# barc (Barricade, isoform A) in Drosophila melanogaster

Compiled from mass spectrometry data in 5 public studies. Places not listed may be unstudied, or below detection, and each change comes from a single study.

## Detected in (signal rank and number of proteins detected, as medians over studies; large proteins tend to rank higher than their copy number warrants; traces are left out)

* prepupa; no. 2800 of 6900 (1 study)
* larva; no. 2600 of 5000 (1 study)
* head; no. 3500 of 6200 (2 studies, 3200 to 3800)

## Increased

* Drosophila S2R+ cells | Fl(2)d knockdown vs lacZ control knockdown | 2× (n=4)

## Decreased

* indirect flight muscles of adult Drosophila melanogaster | salm knockdown vs wild type | 2.1× (n=2)

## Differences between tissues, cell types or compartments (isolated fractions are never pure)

* Drosophila melanogaster | jump muscle vs flight muscle | 2.6× lower (n=2)